# Mpc2 – Mitochondrial pyruvate carrier 2, Rattus norvegicus [P38718]

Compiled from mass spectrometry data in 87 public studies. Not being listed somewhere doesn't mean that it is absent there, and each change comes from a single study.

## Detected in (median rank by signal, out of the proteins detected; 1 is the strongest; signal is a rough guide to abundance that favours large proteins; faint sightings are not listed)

• kidney tubules — rank 280 of 5900 (1 study)
• left ventricle — rank 310 of 5400 (1 study)
• right ventricle — rank 270 of 3200 (2 studies, 260 to 290)
• skeletal muscle — rank 220 of 1700 (1 study)
• glomerulus — rank 420 of 6200 (1 study)
• atrial cardiomyocytes — rank 380 of 4400 (1 study)
• heart left ventricle — rank 330 of 3300 (5 studies, 200 to 1100)
• heart — rank 280 of 2100 (14 studies, middle half 210 to 470)
• cultured neuronal cells — rank 540 of 6300 (1 study)
• right atrium — rank 590 of 5700 (1 study)
• left atrium — rank 600 of 5600 (1 study)
• primary hepatocytes — rank 390 of 2200 (1 study)
• heart ventricle — rank 400 of 2100 (1 study)
• kidney — rank 550 of 4000 (6 studies, 260 to 2600)
• muscle — rank 360 of 1400 (1 study)
• spinal cord — rank 800 of 5500 (4 studies, 560 to 1000)
• cerebral cortex — rank 740 of 3900 (1 study)
• trigeminal ganglion — rank 870 of 4800 (1 study)
• liver — rank 720 of 3300 (13 studies, middle half 560 to 980)
• gastrocnemius muscle — rank 260 of 400 (1 study)
• brain — rank 810 of 3100 (8 studies, middle half 540 to 1100)
• testis — rank 800 of 3000 (4 studies, 430 to 3800)
• biotube graft — rank 590 of 1600 (1 study)
• lung — rank 1200 of 6400 (2 studies, 1000 to 1500)
• hippocampus — rank 1100 of 4800 (7 studies, 530 to 3200)
• INS-1E cells — rank 1600 of 10000 (1 study)
• spinal dorsal horn — rank 670 of 1700 (1 study)
• bone marrow mesenchymal stromal cells — rank 1400 of 7300 (1 study)
• cardiomyocytes — rank 1100 of 4000 (3 studies, 930 to 3000)
• neocortex — rank 1000 of 3300 (1 study)
• frontal cortex — rank 1400 of 5800 (2 studies, 1200 to 1600)
• cortical neurons — rank 1100 of 3300 (2 studies, 520 to 1700)
• liver microtissues — rank 570 of 880 (1 study)
• cerebellar white matter — rank 1400 of 4900 (1 study)
• cardiomyocyte-neuron co-culture — rank 1000 of 2500 (1 study)
• INS-1 832/13 cells — rank 1200 of 3200 (1 study)
• NR8383 cells — rank 1800 of 6000 (1 study)
• neurointermediate lobe of pituitary — rank 2000 of 7400 (2 studies, 1700 to 2300)
• submandibular gland — rank 1700 of 4700 (1 study)
• cerebellum molecular layer — rank 1800 of 5100 (1 study)
• oligodendrocyte precursor cells — rank 1500 of 3400 (1 study)
• medial amygdala — rank 1700 of 4500 (1 study)
• PC12 cells — rank 1600 of 3600 (1 study)
• prostate — rank 1800 of 3900 (1 study)
• INS-1 cells — rank 2400 of 5000 (1 study)
• spleen — rank 1700 of 2600 (1 study)
• spermatids — rank 2300 of 4200 (1 study)
• RCS cells — rank 2100 of 3400 (1 study)
• spermatocytes — rank 2400 of 4300 (1 study)
• Sertoli cells — rank 2800 of 4400 (1 study)
• lateral septum — rank 2600 of 3800 (1 study)

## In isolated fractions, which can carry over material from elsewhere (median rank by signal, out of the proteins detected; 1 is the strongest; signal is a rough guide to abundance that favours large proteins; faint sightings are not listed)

• liver, microsomes — rank 420 of 5400 (1 study)
• INS-1E cells, membranes — rank 600 of 9300 (1 study)
• heart, mitochondria — rank 220 of 790 (1 study)
• spermatids, manchette — rank 460 of 1700 (1 study)
• frontal cortex, synaptosomes — rank 1200 of 6700 (1 study)
• INS-1E cells, nucleus — rank 2400 of 9300 (1 study)

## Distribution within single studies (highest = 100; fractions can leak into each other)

• right ventricle 100, left ventricle 88, right atrium 30, left atrium 26
• heart 100, skeletal muscle 73, brain 59, kidney 57, down to spleen 2
• fractions of INS-1E cells: membranes 100, whole 31, nucleus 16, cytoplasm 2

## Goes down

• Tbx18 transduction vs GFP transduction, in neonatal rat ventricular myocytes in culture: 1.8× (n=5)

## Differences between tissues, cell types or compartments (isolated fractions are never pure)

• brain vs liver, in Rattus norvegicus: 1.5× higher (n=3)
• cardiac fibroblasts vs cardiomyocytes, in Rattus norvegicus: 25× lower (n=3)
• cytoplasm vs total lysate, in Rattus norvegicus INS-1E cells: 29× lower (n=3)
• membrane fraction vs total lysate, in Rattus norvegicus INS-1E cells: 2.6× higher (n=3)
• nucleus vs total lysate, in Rattus norvegicus INS-1E cells: 1.9× lower (n=3)
• kidney vs lung, in Rattus norvegicus: 9.3× higher (n=8, technical repeats)
• kidney vs liver, in Rattus norvegicus: 1.7× higher (n=3)
• left atrium vs left ventricle, in heart tissue of rats: 3× lower (n=3)
• liver vs brain, in Rattus norvegicus: 2.3× lower (n=8, technical repeats)
• lung vs kidney, in Rattus norvegicus: 4× lower (n=4)
• skeletal muscle vs liver, both fresh frozen, in Rattus norvegicus: 1.5× higher (n=4)
• right atrium vs right ventricle, in heart tissue of rats: 3.1× lower (n=3)
• leg muscle vs kidney, in Rattus norvegicus: 2.2× lower (n=4)
• testis vs liver, both fresh frozen, in Rattus norvegicus: 1.6× lower (n=4)
• testis vs kidney, in Rattus norvegicus: 1.9× lower (n=4)